# Neurospora crassa mrpl13 (Large ribosomal subunit protein mL50) [Q7S711]

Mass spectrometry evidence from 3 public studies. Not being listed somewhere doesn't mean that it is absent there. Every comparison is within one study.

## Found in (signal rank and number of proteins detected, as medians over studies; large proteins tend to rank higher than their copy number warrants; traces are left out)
- mycelium; #830 of 3600 (1 study)
- cultured cells; #910 of 3200 (2 studies, 790 to 1000)
- conidia; #1300 of 3600 (1 study)